Title: Proteins captured after 12 h nighttime AHA labeling of zebrafish larvae, compared with unlabeled bead background

Zebrafish larvae at 6 days post-fertilization were exposed overnight, from 9 pm to 9 am, to azidohomoalanine (AHA), a methionine analogue incorporated into proteins synthesized during the exposure. Tagged proteins were captured from whole-larva lysates on DBCO-agarose beads by copper-free click chemistry. Unlabeled larvae processed alike show which proteins bind the beads without the tag. The study also reports that AHA exposure reduces larval activity and increases sleep.

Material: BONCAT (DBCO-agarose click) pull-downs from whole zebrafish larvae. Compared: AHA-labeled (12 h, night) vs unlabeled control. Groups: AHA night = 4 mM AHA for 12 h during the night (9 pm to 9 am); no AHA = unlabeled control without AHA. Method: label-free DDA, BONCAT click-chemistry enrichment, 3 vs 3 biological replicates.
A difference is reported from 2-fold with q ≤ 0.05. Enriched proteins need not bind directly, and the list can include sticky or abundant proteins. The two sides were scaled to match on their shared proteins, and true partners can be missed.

Of 833 proteins tested, 42 were enriched.

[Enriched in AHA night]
si:ch1073-464p5.5: 34-fold, 3/3 agree; Alpha-amylase (amy2a): 27-fold, 3/3 agree; Serine protease 1 (prss1): 21-fold, 3/3 agree; Carboxypeptidase A5 (cpa5): 18-fold, 3/3 agree; Chymotrypsin-like elastase family member 1, tandem duplicate 6 (cela1.6): 14-fold, 3/3 agree; Apolipoprotein C-I (apoc1): 14-fold, 3/3 agree; 75 kDa glucose-regulated protein (hspa9): 13-fold, 3/3 agree; Lipoprotein lipase (lpl): 8.8-fold, 3/3 agree; Calmodulin (calm2b): 7.3-fold, 3/3 agree; Cathepsin D (ctsd): 5.9-fold, 3/3 agree; Fatty acid-binding protein 10-A, liver basic (fabp10a): 5.9-fold, 3/3 agree; Apolipoprotein Bb, tandem duplicate 1 (apobb.1): 5.4-fold, 3/3 agree; Plasminogen (plg): 4.9-fold, 3/3 agree; Serine--pyruvate aminotransferase (agxtb): 4.6-fold, 3/3 agree; Dihydropyrimidine dehydrogenase (dpydb): 4.4-fold, 3/3 agree; Thioredoxin-like 1 (txnl1): 4.3-fold, 3/3 agree; Polyadenylate-binding protein 1A (pabpc1a): 4.2-fold, 3/3 agree; Butyryl-CoA dehydrogenase (ivd): 4-fold, 3/3 agree; Fetuin B (fetub): 3.9-fold, 3/3 agree; Carboxylic ester hydrolase (ces2a): 3.4-fold, 3/3 agree.

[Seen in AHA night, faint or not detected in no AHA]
Alpha-amylase (amy2al2): 3/3 replicates; Complement component C9 (c9): 3/3 replicates; Fumarylacetoacetase (fah): 3/3 replicates; Carboxypeptidase A4 (cpa4): 3/3 replicates; Mitochondrial brown fat uncoupling protein 1 (ucp1): 3/3 replicates; Fibrinopeptide A (fga): 3/3 replicates; UTP--glucose-1-phosphate uridylyltransferase (ugp2a): 3/3 replicates; Homogentisate 1,2-dioxygenase (hgd): 3/3 replicates.
Tyrosine aminotransferase (tat): 3/3 replicates; Glutathione transferase (gstt1a): 3/3 replicates; Phosphoenolpyruvate carboxykinase (GTP) (pck1): 3/3 replicates; Ceruloplasmin (cp): 3/3 replicates; Epithelial cell adhesion molecule (epcam): 3/3 replicates; Fibrinogen beta chain (fgb): 3/3 replicates; Ester hydrolase C11orf54 homolog (zgc:85789): 3/3 replicates; Atypical kinase COQ8A, mitochondrial (coq8aa): 3/3 replicates.
Complement component c3b, tandem duplicate 1 (c3b.1): 3/3 replicates; Cytochrome P450, family 3, subfamily A, polypeptide 65 (cyp3a65): 3/3 replicates; Very-long-chain 3-oxoacyl-CoA reductase-A (hsd17b12a): 3/3 replicates; Complement factor H (cfh): 3/3 replicates; Casein kinase I isoform delta-A (csnk1da): 3/3 replicates; Glycylpeptide N-tetradecanoyltransferase (nmt1a): 3/3 replicates.

Digestive enzymes from the exocrine pancreas again lead, with alpha-amylase, serine protease 1, carboxypeptidase A5 and an elastase near the top. Liver-derived proteins are prominent too: liver fatty acid-binding protein 10a, plasminogen, fetuin B, apolipoprotein Bb, ceruloplasmin, fibrinogen and complement C9.